**Condensin complex subunit 1 (I79_001389) in Cricetulus griseus**

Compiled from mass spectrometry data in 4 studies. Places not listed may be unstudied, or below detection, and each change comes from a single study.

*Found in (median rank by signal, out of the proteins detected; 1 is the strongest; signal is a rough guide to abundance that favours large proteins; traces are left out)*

• CHO-K1 cells — no. 480 of 910 (1 study)
• CHO cells — no. 650 of 1100 (1 study)
• V79 cells — no. 910 of 2200 (1 study)

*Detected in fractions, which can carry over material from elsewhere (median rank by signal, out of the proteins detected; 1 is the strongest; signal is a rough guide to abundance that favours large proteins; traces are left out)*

• CHO cells, subcellular fractions pooled — no. 1100 of 4600 (1 study)

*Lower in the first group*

• concentrated feed (hyperosmolality) vs control medium addition, day 8 [CHO DP-12 cells in fed-batch suspension culture, day 8]: 2.2x (n=4)
• day 7 vs day 3 of fed-batch cultivation [CHO-K1 cells from 2 L bioreactor fed-batch cultivations]: 1.9x (n=3)